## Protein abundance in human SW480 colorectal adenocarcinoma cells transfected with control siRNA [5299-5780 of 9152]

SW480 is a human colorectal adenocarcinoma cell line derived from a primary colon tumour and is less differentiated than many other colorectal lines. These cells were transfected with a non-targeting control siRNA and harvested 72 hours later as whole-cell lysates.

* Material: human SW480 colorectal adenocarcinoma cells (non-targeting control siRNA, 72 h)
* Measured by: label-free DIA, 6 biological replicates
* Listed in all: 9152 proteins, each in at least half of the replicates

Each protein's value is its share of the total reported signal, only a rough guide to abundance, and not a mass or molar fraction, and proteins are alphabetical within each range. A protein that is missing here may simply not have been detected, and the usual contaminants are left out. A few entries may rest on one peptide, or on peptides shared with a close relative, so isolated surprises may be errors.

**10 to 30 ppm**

| Gene | Protein name |
| --- | --- |
| ACSF3 | Malonate--CoA ligase ACSF3, mitochondrial |
| ADAM17 | Disintegrin and metalloproteinase domain-containing protein 17 |
| AGAP1 | Arf-GAP with GTPase, ANK repeat and PH domain-containing protein 1 |
| AGPAT1 | 1-acyl-sn-glycerol-3-phosphate acyltransferase alpha |
| AGPAT5 | 1-acyl-sn-glycerol-3-phosphate acyltransferase epsilon |
| AGR2 | Anterior gradient protein 2 homolog |
| AKAP11 | A-kinase anchor protein 11 |
| AKAP13 | A-kinase anchor protein 13 |
| ALAD | Delta-aminolevulinic acid dehydratase |
| ALG13 | UDP-N-acetylglucosamine transferase subunit ALG13 |
| ALG8 | Dolichyl pyrophosphate Glc1Man9GlcNAc2 alpha-1,3-glucosyltransferase |
| AMDHD2 | N-acetylglucosamine-6-phosphate deacetylase |
| ANKRD26 | Ankyrin repeat domain-containing protein 26 |
| AP3B2 | AP-3 complex subunit beta-2 |
| AP4B1 | AP-4 complex subunit beta-1 |
| AP4S1 | AP-4 complex subunit sigma-1 |
| APAF1 | Apoptotic protease-activating factor 1 |
| ARAF | Serine/threonine-protein kinase A-Raf |
| ARHGAP18 | Rho GTPase-activating protein 18 |
| ARHGAP27 | Rho GTPase-activating protein 27 |
| ARHGAP8 | Rho GTPase-activating protein 8 |
| ARHGEF40 | Rho guanine nucleotide exchange factor 40 |
| ARHGEF6 | Rho guanine nucleotide exchange factor 6 |
| ARID1B | AT-rich interactive domain-containing protein 1B |
| ARID3A | AT-rich interactive domain-containing protein 3A |
| ARID3B | AT-rich interactive domain-containing protein 3B |
| ARMH3 | Armadillo-like helical domain-containing protein 3 |
| ARSA | Arylsulfatase A |
| ASAP2 | Arf-GAP with SH3 domain, ANK repeat and PH domain-containing protein 2 |
| ASCC1 | Activating signal cointegrator 1 complex subunit 1 |
| ATG16L1 | Autophagy-related protein 16-1 |
| ATG2B | Autophagy-related protein 2 homolog B |
| ATP10B | Phospholipid-transporting ATPase VB |
| ATPAF2 | ATP synthase mitochondrial F1 complex assembly factor 2 |
| ATRAID | All-trans retinoic acid-induced differentiation factor |
| B3GALT6 | Beta-1,3-galactosyltransferase 6 |
| B4GALT1 | Beta-1,4-galactosyltransferase 1 |
| BAP1 | Ubiquitin carboxyl-terminal hydrolase BAP1 |
| BBLN | Bublin coiled-coil protein |
| BCKDK | Branched-chain alpha-ketoacid dehydrogenase kinase |
| BCORL1 | BCL-6 corepressor-like protein 1 |
| BIN3 | Bridging integrator 3 |
| BLOC1S2 | Biogenesis of lysosome-related organelles complex 1 subunit 2 |
| BLOC1S4 | Biogenesis of lysosome-related organelles complex 1 subunit 4 |
| BNIP2 | BCL2/adenovirus E1B 19 kDa protein-interacting protein 2 |
| BPHL | Serine hydrolase BPHL |
| BRD3 | Bromodomain-containing protein 3 |
| BSPRY | B box and SPRY domain-containing protein |
| C19orf25 | UPF0449 protein C19orf25 |
| C19orf47 | Uncharacterized protein C19orf47 |
| C2orf69 | Mitochondrial protein C2orf69 |
| C6orf132 | Uncharacterized protein C6orf132 |
| CALCOCO2 | Calcium-binding and coiled-coil domain-containing protein 2 |
| CAMSAP1 | Calmodulin-regulated spectrin-associated protein 1 |
| CAVIN3 | Caveolae-associated protein 3 |
| CBR4 | 3-oxoacyl-[acyl-carrier-protein] reductase |
| CCDC174 | Coiled-coil domain-containing protein 174 |
| CCDC59 | Thyroid transcription factor 1-associated protein 26 |
| CCDC85C | Coiled-coil domain-containing protein 85C |
| CCM2 | Cerebral cavernous malformations 2 protein |
| CCNA2 | Cyclin-A2 |
| CCNT1 | Cyclin-T1 |
| CD58 | Lymphocyte function-associated antigen 3 |
| CDC42EP1 | Cdc42 effector protein 1 |
| CDC42EP3 | Cdc42 effector protein 3 |
| CDC42EP4 | Cdc42 effector protein 4 |
| CDC42EP5 | Cdc42 effector protein 5 |
| CDCA5 | Sororin |
| CDK5RAP1 | Mitochondrial tRNA methylthiotransferase CDK5RAP1 |
| CDK5RAP2 | CDK5 regulatory subunit-associated protein 2 |
| CDK6 | Cyclin-dependent kinase 6 |
| CDKAL1 | Threonylcarbamoyladenosine tRNA methylthiotransferase |
| CEACAM5 | Cell adhesion molecule CEACAM5 |
| CENPN | Centromere protein N |
| CENPS | Centromere protein S |
| CEP43 | Centrosomal protein 43 |
| CEP44 | Centrosomal protein of 44 kDa |
| CEP97 | Centrosomal protein of 97 kDa |
| CERT1 | Ceramide transfer protein |
| CHCHD5 | Coiled-coil-helix-coiled-coil-helix domain-containing protein 5 |
| CHCHD7 | Coiled-coil-helix-coiled-coil-helix domain-containing protein 7 |
| CHD2 | Chromodomain-helicase-DNA-binding protein 2 |
| CHMP6 | Charged multivesicular body protein 6 |
| CHPF | Chondroitin sulfate synthase 2 |
| CIC | Protein capicua homolog |
| CKAP2L | Cytoskeleton-associated protein 2-like |
| CLN6 | Ceroid-lipofuscinosis neuronal protein 6 |
| CNNM4 | Metal transporter CNNM4 |
| COMMD1 | COMM domain-containing protein 1 |
| COMMD3 | COMM domain-containing protein 3 |
| COQ8A | Atypical kinase COQ8A, mitochondrial |
| CORO2A | Coronin-2A |
| COX11 | Cytochrome c oxidase assembly protein COX11, mitochondrial |
| COX14 | Cytochrome c oxidase assembly protein COX14 |
| CRIP2 | Cysteine-rich protein 2 |
| CRLF3 | Cytokine receptor-like factor 3 |
| CRYL1 | Lambda-crystallin homolog |
| CST5 | Cystatin-D |
| CST7 | Cystatin-F |
| CUX1 | Homeobox protein cut-like 1 |
| CYBA | Cytochrome b-245 light chain |
| DAG1 | Dystroglycan 1 |
| DCTN5 | Dynactin subunit 5 |
| DENND4C | DENN domain-containing protein 4C |
| DFFB | DNA fragmentation factor subunit beta |
| DHX34 | Probable ATP-dependent RNA helicase DHX34 |
| DNAJB12 | DnaJ homolog subfamily B member 12 |
| DNAJB4 | DnaJ homolog subfamily B member 4 |
| DNAJC17 | DnaJ homolog subfamily C member 17 |
| DOCK1 | Dedicator of cytokinesis protein 1 |
| DRAM2 | DNA damage-regulated autophagy modulator protein 2 |
| DSN1 | Kinetochore-associated protein DSN1 homolog |
| DUS1L | tRNA-dihydrouridine(16/17) synthase [NAD(P)(+)]-like |
| DUSP14 | Dual specificity protein phosphatase 14 |
| DYRK1A | Dual specificity tyrosine-phosphorylation-regulated kinase 1A |
| EAPP | E2F-associated phosphoprotein |
| EDAR | Tumor necrosis factor receptor superfamily member EDAR |
| EEF2K | Eukaryotic elongation factor 2 kinase |
| EHMT2 | Histone-lysine N-methyltransferase EHMT2 |
| ELF1 | ETS-related transcription factor Elf-1 |
| ELL | RNA polymerase II elongation factor ELL |
| ELMO2 | Engulfment and cell motility protein 2 |
| EMC10 | ER membrane protein complex subunit 10 |
| EML3 | Echinoderm microtubule-associated protein-like 3 |
| EMP3 | Epithelial membrane protein 3 |
| ENPP4 | Bis(5'-adenosyl)-triphosphatase ENPP4 |
| EOGT | EGF domain-specific O-linked N-acetylglucosamine transferase |
| EPHX4 | Epoxide hydrolase 4 |
| EPN3 | Epsin-3 |
| ERCC1 | DNA excision repair protein ERCC-1 |
| ESS2 | Splicing factor ESS-2 homolog |
| ETFRF1 | Electron transfer flavoprotein regulatory factor 1 |
| ETV4 | ETS translocation variant 4 |
| EXT2 | Exostosin-2 |
| EYA3 | Protein phosphatase EYA3 |
| FAM177A1 | Protein FAM177A1 |
| FAM234A | Protein FAM234A |
| FAM32A | Protein FAM32A |
| FAM98C | Protein FAM98C |
| FANCB | Fanconi anemia group B protein |
| FBXL12 | F-box/LRR-repeat protein 12 |
| FBXO38 | F-box only protein 38 |
| FBXW11 | F-box/WD repeat-containing protein 11 |
| FILIP1 | Filamin-A-interacting protein 1 |
| FITM2 | Acyl-coenzyme A diphosphatase FITM2 |
| FNBP1L | Formin-binding protein 1-like |
| FOLR1 | Folate receptor alpha |
| GALNS | N-acetylgalactosamine-6-sulfatase |
| GALNT12 | Polypeptide N-acetylgalactosaminyltransferase 12 |
| GAN | Gigaxonin |
| GARRE1 | Granule associated Rac and RHOG effector protein 1 |
| GATB | Glutamyl-tRNA(Gln) amidotransferase subunit B, mitochondrial |
| GATC | Glutamyl-tRNA(Gln) amidotransferase subunit C, mitochondrial |
| GDPD1 | Lysophospholipase D GDPD1 |
| GEMIN7 | Gem-associated protein 7 |
| GFOD2 | Glucose-fructose oxidoreductase domain-containing protein 2 |
| GGA2 | ADP-ribosylation factor-binding protein GGA2 |
| GGA3 | ADP-ribosylation factor-binding protein GGA3 |
| GGCX | Vitamin K-dependent gamma-carboxylase |
| GID8 | Glucose-induced degradation protein 8 homolog |
| GLB1L2 | Beta-galactosidase-1-like protein 2 |
| GLP2R | Glucagon-like peptide 2 receptor |
| GOLIM4 | Golgi integral membrane protein 4 |
| GPATCH1 | G patch domain-containing protein 1 |
| GPC4 | Glypican-4 |
| GRB7 | Growth factor receptor-bound protein 7 |
| GTF2A1L | TFIIA-alpha and beta-like factor |
| GTPBP6 | Putative GTP-binding protein 6 |
| GZF1 | GDNF-inducible zinc finger protein 1 |
| H2BK1 | Histone H2B type 2-K1 |
| H3C15 | Histone H3.2 |
| HABP4 | Intracellular hyaluronan-binding protein 4 |
| HAUS8 | HAUS augmin-like complex subunit 8 |
| HDDC2 | 5'-deoxynucleotidase HDDC2 |
| HDHD2 | Haloacid dehalogenase-like hydrolase domain-containing protein 2 |
| HEG1 | Protein HEG homolog 1 |
| HIRIP3 | HIRA-interacting protein 3 |
| HLA-E | HLA class I histocompatibility antigen, alpha chain E |
| HMG20B | SWI/SNF-related matrix-associated actin-dependent regulator of chromatin subfamily E member 1-related |
| HMGN4 | High mobility group nucleosome-binding domain-containing protein 4 |
| IFT52 | Intraflagellar transport protein 52 homolog |
| IGF2 | Insulin-like growth factor 2 |
| IGFBP4 | Insulin-like growth factor-binding protein 4 |
| INTS15 | Integrator complex subunit 15 |
| IQGAP3 | Ras GTPase-activating-like protein IQGAP3 |
| ITM2B | Integral membrane protein 2B |
| ITPRID2 | Protein ITPRID2 |
| JAK1 | Tyrosine-protein kinase JAK1 |
| KAT2A | Histone acetyltransferase KAT2A |
| KAT7 | Histone acetyltransferase KAT7 |
| KATNB1 | Katanin p80 WD40 repeat-containing subunit B1 |
| KCTD5 | BTB/POZ domain-containing protein KCTD5 |
| KCTD9 | BTB/POZ domain-containing protein KCTD9 |
| KDELR2 | ER lumen protein-retaining receptor 2 |
| KDM3A | Lysine-specific demethylase 3A |
| KDM5A | Lysine-specific demethylase 5A |
| KDSR | 3-ketodihydrosphingosine reductase |
| KIAA1217 | Sickle tail protein homolog |
| KIF15 | Kinesin-like protein KIF15 |
| KIF1B | Kinesin-like protein KIF1B |
| KLHL11 | Kelch-like protein 11 |
| KLHL7 | Kelch-like protein 7 |
| KLK6 | Kallikrein-6 |
| KNL1 | Outer kinetochore KNL1 complex subunit KNL1 |
| KNOP1 | Lysine-rich nucleolar protein 1 |
| KRT20 | Keratin, type I cytoskeletal 20 |
| LAGE3 | EKC/KEOPS complex subunit LAGE3 |
| LAMB3 | Laminin subunit beta-3 |
| LATS1 | Serine/threonine-protein kinase LATS1 |
| LBH | Protein LBH |
| LPIN1 | Phosphatidate phosphatase LPIN1 |
| LYRM4 | LYR motif-containing protein 4 |
| MACO1 | Macoilin |
| MAP2K7 | Dual specificity mitogen-activated protein kinase kinase 7 |
| MARK3 | MAP/microtubule affinity-regulating kinase 3 |
| MASTL | Serine/threonine-protein kinase greatwall |
| MBD2 | Methyl-CpG-binding domain protein 2 |
| MBNL2 | Muscleblind-like protein 2 |
| MCF2L | Guanine nucleotide exchange factor DBS |
| MCL1 | Induced myeloid leukemia cell differentiation protein Mcl-1 |
| MCM3AP | Germinal-center associated nuclear protein |
| MCOLN3 | Mucolipin-3 |
| MCU | Calcium uniporter protein, mitochondrial |
| MDP1 | Magnesium-dependent phosphatase 1 |
| MED20 | Mediator of RNA polymerase II transcription subunit 20 |
| MED30 | Mediator of RNA polymerase II transcription subunit 30 |
| MED9 | Mediator of RNA polymerase II transcription subunit 9 |
| METTL15 | 12S rRNA N(4)-cytidine methyltransferase METTL15 |
| METTL17 | Ribosome assembly protein METTL17, mitochondrial |
| METTL26 | Methyltransferase-like 26 |
| MFF | Mitochondrial fission factor |
| MFSD6 | Major facilitator superfamily domain-containing protein 6 |
| MGRN1 | E3 ubiquitin-protein ligase MGRN1 |
| MIA2 | Melanoma inhibitory activity protein 2 |
| MIB1 | E3 ubiquitin-protein ligase MIB1 |
| MICU2 | Calcium uptake protein 2, mitochondrial |
| MIDEAS | Mitotic deacetylase-associated SANT domain protein |
| MIER1 | Mesoderm induction early response protein 1 |
| MINDY3 | Ubiquitin carboxyl-terminal hydrolase MINDY-3 |
| MIS18A | Protein Mis18-alpha |
| MIS18BP1 | Mis18-binding protein 1 |
| MLLT1 | Protein ENL |
| MOCS2 | Molybdopterin synthase catalytic subunit |
| MORF4L1 | Mortality factor 4-like protein 1 |
| MPLKIP | M-phase-specific PLK1-interacting protein |
| MPZL1 | Myelin protein zero-like protein 1 |
| MRC2 | C-type mannose receptor 2 |
| MROH6 | Maestro heat-like repeat-containing protein family member 6 |
| MRPL35 | Large ribosomal subunit protein bL35m |
| MT-CYB | Cytochrome b |
| MTERF1 | Transcription termination factor 1, mitochondrial |
| MTERF3 | Transcription termination factor 3, mitochondrial |
| MTIF2 | Translation initiation factor IF-2, mitochondrial |
| MYO19 | Unconventional myosin-XIX |
| MYSM1 | Deubiquitinase MYSM1 |
| NAA38 | N-alpha-acetyltransferase 38, NatC auxiliary subunit |
| NAF1 | H/ACA ribonucleoprotein complex non-core subunit NAF1 |
| NAGLU | Alpha-N-acetylglucosaminidase |
| NAT1 | Arylamine N-acetyltransferase 1 |
| NCK2 | Cytoplasmic protein NCK2 |
| NCOA7 | Nuclear receptor coactivator 7 |
| NDE1 | Nuclear distribution protein nudE homolog 1 |
| NEDD1 | Protein NEDD1 |
| NEDD4 | E3 ubiquitin-protein ligase NEDD4 |
| NFAT5 | Nuclear factor of activated T-cells 5 |
| NHLRC3 | NHL repeat-containing protein 3 |
| NHSL1 | NHS-like protein 1 |
| NKIRAS2 | NF-kappa-B inhibitor-interacting Ras-like protein 2 |
| NMNAT1 | Nicotinamide/nicotinic acid mononucleotide adenylyltransferase 1 |
| NOL4L | Nucleolar protein 4-like |
| NRIP1 | Nuclear receptor-interacting protein 1 |
| NSMCE4A | Non-structural maintenance of chromosomes element 4 homolog A |
| NUDT22 | Uridine diphosphate glucose pyrophosphatase NUDT22 |
| NUFIP1 | FMR1-interacting protein NUFIP1 |
| NXT2 | NTF2-related export protein 2 |
| OAS2 | 2'-5'-oligoadenylate synthase 2 |
| OSBP2 | Oxysterol-binding protein 2 |
| OSGEPL1 | tRNA N6-adenosine threonylcarbamoyltransferase, mitochondrial |
| OXNAD1 | Oxidoreductase NAD-binding domain-containing protein 1 |
| PAM | Peptidyl-glycine alpha-amidating monooxygenase |
| PANK2 | Pantothenate kinase 2, mitochondrial |
| PARP14 | Protein mono-ADP-ribosyltransferase PARP14 |
| PARS2 | Probable proline--tRNA ligase, mitochondrial |
| PBX2 | Pre-B-cell leukemia transcription factor 2 |
| PBXIP1 | Pre-B-cell leukemia transcription factor-interacting protein 1 |
| PCBP3 | Poly(rC)-binding protein 3 |
| PCDH11X/PCDH11Y | Protocadherin-11 X-linked |
| PCGF2 | Polycomb group RING finger protein 2 |
| PCIF1 | mRNA (2'-O-methyladenosine-N(6)-)-methyltransferase |
| PERP | p53 apoptosis effector related to PMP-22 |
| PEX16 | Peroxisomal membrane protein PEX16 |
| PHC3 | Polyhomeotic-like protein 3 |
| PHKB | Phosphorylase b kinase regulatory subunit beta |
| PHKG2 | Phosphorylase b kinase gamma catalytic chain, liver/testis isoform |
| PIAS2 | E3 SUMO-protein ligase PIAS2 |
| PIEZO1 | Piezo-type mechanosensitive ion channel component 1 |
| PIGO | GPI ethanolamine phosphate transferase 3, catalytic subunit |
| PIK3CB | Phosphatidylinositol 4,5-bisphosphate 3-kinase catalytic subunit beta isoform |
| PIP4P1 | Type 1 phosphatidylinositol 4,5-bisphosphate 4-phosphatase |
| PLCB4 | 1-phosphatidylinositol 4,5-bisphosphate phosphodiesterase beta-4 |
| PLCD3 | 1-phosphatidylinositol 4,5-bisphosphate phosphodiesterase delta-3 |
| PLEKHA1 | Pleckstrin homology domain-containing family A member 1 |
| PLEKHA6 | Pleckstrin homology domain-containing family A member 6 |
| PLEKHF2 | Pleckstrin homology domain-containing family F member 2 |
| PLPP2 | Phospholipid phosphatase 2 |
| PLSCR3 | Phospholipid scramblase 3 |
| PNMA2 | Paraneoplastic antigen Ma2 |
| POLR3A | DNA-directed RNA polymerase III subunit RPC1 |
| POMGNT2 | Protein O-linked-mannose beta-1,4-N-acetylglucosaminyltransferase 2 |
| PPIL2 | RING-type E3 ubiquitin-protein ligase PPIL2 |
| PPP1R21 | Protein phosphatase 1 regulatory subunit 21 |
| PPP2CB | Serine/threonine-protein phosphatase 2A catalytic subunit beta isoform |
| PPP2R5A | Serine/threonine-protein phosphatase 2A 56 kDa regulatory subunit alpha isoform |
| PRKCA | Protein kinase C alpha type |
| PRXL2B | Prostamide/prostaglandin F synthase |
| PTPN9 | Tyrosine-protein phosphatase non-receptor type 9 |
| PWWP2A | PWWP domain-containing protein 2A |
| PXK | PX domain-containing protein kinase-like protein |
| QRSL1 | Glutamyl-tRNA(Gln) amidotransferase subunit A, mitochondrial |
| R3HCC1L | Coiled-coil domain-containing protein R3HCC1L |
| RAB33B | Ras-related protein Rab-33B |
| RALBP1 | RalA-binding protein 1 |
| RANGRF | Ran guanine nucleotide release factor |
| RASA1 | Ras GTPase-activating protein 1 |
| RASA3 | Ras GTPase-activating protein 3 |
| RASSF5 | Ras association domain-containing protein 5 |
| RC3H1 | Roquin-1 |
| REPIN1 | DNA-binding protein REPIN1 |
| REPS2 | RalBP1-associated Eps domain-containing protein 2 |
| RETSAT | All-trans-retinol 13,14-reductase |
| RFK | Riboflavin kinase |
| RFLNB | Refilin-B |
| RFX5 | DNA-binding protein RFX5 |
| RGS10 | Regulator of G-protein signaling 10 |
| RGS3 | Regulator of G-protein signaling 3 |
| RIN1 | Ras and Rab interactor 1 |
| RIPOR1 | Rho family-interacting cell polarization regulator 1 |
| RLF | Zinc finger protein Rlf |
| RLIG1 | RNA ligase 1 |
| RNF113A | E3 ubiquitin-protein ligase RNF113A |
| RNF2 | E3 ubiquitin-protein ligase RING2 |
| RPUSD2 | Pseudouridylate synthase RPUSD2 |
| RRAGA | Ras-related GTP-binding protein A |
| RRM2B | Ribonucleoside-diphosphate reductase subunit M2 B |
| RTN4IP1 | NAD(P)H oxidoreductase RTN4IP1, mitochondrial |
| SCFD2 | Sec1 family domain-containing protein 2 |
| SCOC | Short coiled-coil protein |
| SCPEP1 | Retinoid-inducible serine carboxypeptidase |
| SEC22A | Vesicle-trafficking protein SEC22a |
| SELENOF | Selenoprotein F |
| SELENON | Selenoprotein N |
| SELENOO | Protein adenylyltransferase SelO, mitochondrial |
| SEPHS2 | Selenide, water dikinase 2 |
| SERINC1 | Serine incorporator 1 |
| SERINC3 | Serine incorporator 3 |
| SFT2D3 | Vesicle transport protein SFT2C |
| SHROOM3 | Protein Shroom3 |
| SIX4 | Homeobox protein SIX4 |
| SKA1 | SKA complex subunit 1 |
| SKP2 | S-phase kinase-associated protein 2 |
| SLC12A5 | Solute carrier family 12 member 5 |
| SLC20A1 | Sodium-dependent phosphate transporter 1 |
| SLC20A2 | Sodium-dependent phosphate transporter 2 |
| SLC27A3 | Long-chain fatty acid transport protein 3 |
| SLC35E1 | Solute carrier family 35 member E1 |
| SLC35F6 | Solute carrier family 35 member F6 |
| SLC37A4 | Glucose-6-phosphate exchanger SLC37A4 |
| SLC5A4 | Probable glucose sensor protein SLC5A4 |
| SLC5A6 | Sodium-dependent multivitamin transporter |
| SMAD5 | Mothers against decapentaplegic homolog 5 |
| SMAP1 | Stromal membrane-associated protein 1 |
| SMAP2 | Stromal membrane-associated protein 2 |
| SMARCD1 | SWI/SNF-related matrix-associated actin-dependent regulator of chromatin subfamily D member 1 |
| SMDT1 | Essential MCU regulator, mitochondrial |
| SMPD2 | Sphingomyelin phosphodiesterase 2 |
| SNX18 | Sorting nexin-18 |
| SOS1 | Son of sevenless homolog 1 |
| SPATA20 | Spermatogenesis-associated protein 20 |
| SPG7 | Mitochondrial inner membrane m-AAA protease component paraplegin |
| SREK1 | Splicing regulatory glutamine/lysine-rich protein 1 |
| SRFBP1 | Serum response factor-binding protein 1 |
| SRP19 | Signal recognition particle 19 kDa protein |
| SRR | Serine racemase |
| SRSF4 | Serine/arginine-rich splicing factor 4 |
| ST3GAL4 | CMP-N-acetylneuraminate-beta-galactosamide-alpha-2,3-sialyltransferase 4 |
| STARD7 | StAR-related lipid transfer protein 7, mitochondrial |
| STAT5B | Signal transducer and activator of transcription 5B |
| STING1 | Stimulator of interferon genes protein |
| STK11IP | Serine/threonine-protein kinase 11-interacting protein |
| SYNJ2 | Synaptojanin-2 |
| TAB1 | TGF-beta-activated kinase 1 and MAP3K7-binding protein 1 |
| TAF5L | TAF5-like RNA polymerase II p300/CBP-associated factor-associated factor 65 kDa subunit 5L |
| TAF6L | TAF6-like RNA polymerase II p300/CBP-associated factor-associated factor 65 kDa subunit 6L |
| TAF8 | Transcription initiation factor TFIID subunit 8 |
| TAFAZZIN | Tafazzin |
| TAOK3 | Serine/threonine-protein kinase TAO3 |
| TASOR2 | Protein TASOR 2 |
| TBC1D10B | TBC1 domain family member 10B |
| TBC1D2B | TBC1 domain family member 2B |
| TBCC | Tubulin-specific chaperone C |
| TCF20 | Transcription factor 20 |
| TEX2 | Testis-expressed protein 2 |
| TEX30 | Testis-expressed protein 30 |
| TFDP1 | Transcription factor Dp-1 |
| TGS1 | Trimethylguanosine synthase |
| THAP12 | 52 kDa repressor of the inhibitor of the protein kinase |
| TIMM10B | Mitochondrial import inner membrane translocase subunit Tim10 B |
| TIMM21 | Mitochondrial import inner membrane translocase subunit Tim21 |
| TIMM22 | Mitochondrial import inner membrane translocase subunit Tim22 |
| TIMMDC1 | Complex I assembly factor TIMMDC1, mitochondrial |
| TJAP1 | Tight junction-associated protein 1 |
| TJP3 | Tight junction protein ZO-3 |
| TLE5 | TLE family member 5 |
| TM7SF2 | Delta(14)-sterol reductase TM7SF2 |
| TMED1 | Transmembrane emp24 domain-containing protein 1 |
| TMEM102 | Transmembrane protein 102 |
| TMEM106B | Transmembrane protein 106B |
| TMEM167B | Protein kish-B |
| TMEM230 | Transmembrane protein 230 |
| TMLHE | Trimethyllysine dioxygenase, mitochondrial |
| TNC | Tenascin |
| TNIK | TRAF2 and NCK-interacting protein kinase |
| TNK2 | Activated CDC42 kinase 1 |
| TNS2 | Tensin-2 |
| TOM1 | Target of Myb1 membrane trafficking protein |
| TOMM5 | Mitochondrial import receptor subunit TOM5 homolog |
| TOPBP1 | DNA topoisomerase 2-binding protein 1 |
| TOX3 | TOX high mobility group box family member 3 |
| TRAFD1 | TRAF-type zinc finger domain-containing protein 1 |
| TRAPPC6A | Trafficking protein particle complex subunit 6A |
| TRAPPC6B | Trafficking protein particle complex subunit 6B |
| TRIM27 | Zinc finger protein RFP |
| TRIM65 | E3 ubiquitin-protein ligase TRIM65 |
| TRIP4 | Activating signal cointegrator 1 |
| TRMU | Mitochondrial tRNA-specific 2-thiouridylase 1 |
| TROAP | Tastin |
| TSC2 | Tuberin |
| TSC22D4 | TSC22 domain family protein 4 |
| TSEN54 | tRNA-splicing endonuclease subunit Sen54 |
| TSPAN6 | Tetraspanin-6 |
| TTC39C | Tetratricopeptide repeat protein 39C |
| UBL7 | Ubiquitin-like protein 7 |
| UBP1 | Upstream-binding protein 1 |
| UCKL1 | Uridine-cytidine kinase-like 1 |
| UGGT2 | UDP-glucose:glycoprotein glucosyltransferase 2 |
| UGT8 | 2-hydroxyacylsphingosine 1-beta-galactosyltransferase |
| UIMC1 | BRCA1-A complex subunit RAP80 |
| UNC119 | Protein unc-119 homolog A |
| USF1 | Upstream stimulatory factor 1 |
| USP32 | Ubiquitin carboxyl-terminal hydrolase 32 |
| USP46 | Ubiquitin carboxyl-terminal hydrolase 46 |
| UVRAG | UV radiation resistance-associated gene protein |
| UXS1 | UDP-glucuronic acid decarboxylase 1 |
| UXT | Protein UXT |
| VEZF1 | Vascular endothelial zinc finger 1 |
| VKORC1 | Vitamin K epoxide reductase complex subunit 1 |
| WDFY1 | WD repeat and FYVE domain-containing protein 1 |
| WDFY3 | WD repeat and FYVE domain-containing protein 3 |
| WDR45 | WD repeat domain phosphoinositide-interacting protein 4 |
| WDR70 | WD repeat-containing protein 70 |
| WDR73 | Integrator complex assembly factor WDR73 |
| WDR76 | WD repeat-containing protein 76 |
| WIPI1 | WD repeat domain phosphoinositide-interacting protein 1 |
| WRAP73 | WD repeat-containing protein WRAP73 |
| YAE1 | Protein YAE1 homolog |
| YBEY | Endoribonuclease YbeY |
| YEATS4 | YEATS domain-containing protein 4 |
| YIPF5 | Protein YIPF5 |
| ZBTB7A | Zinc finger and BTB domain-containing protein 7A |
| ZC3H8 | Zinc finger CCCH domain-containing protein 8 |
| ZHX2 | Zinc fingers and homeoboxes protein 2 |
| ZMIZ2 | Zinc finger MIZ domain-containing protein 2 |
| ZNF280C | Zinc finger protein 280C |
| ZNF367 | Zinc finger protein 367 |
| ZNF384 | Zinc finger protein 384 |
| ZNF579 | Zinc finger protein 579 |
| ZNF629 | Zinc finger protein 629 |
| ZNF787 | Zinc finger protein 787 |
| ZNF800 | Zinc finger protein 800 |
| ZNF830 | Zinc finger protein 830 |
| ZNHIT3 | Zinc finger HIT domain-containing protein 3 |
| ZYG11B | Protein zyg-11 homolog B |